Felis catus NSF attachment protein alpha (NAPA)

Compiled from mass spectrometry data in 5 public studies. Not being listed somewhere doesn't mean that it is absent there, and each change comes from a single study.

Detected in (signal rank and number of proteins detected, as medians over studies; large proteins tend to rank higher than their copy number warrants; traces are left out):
brain | no. 240 of 1300 (1 study)
oocytes | no. 420 of 3200 (1 study)
skeletal muscle | no. 520 of 2100 (1 study)
renal cortex | no. 690 of 2600 (1 study)
renal medulla | no. 800 of 2400 (1 study)
blood serum | no. 680 of 1600 (1 study)
connective tissue | no. 820 of 1800 (1 study)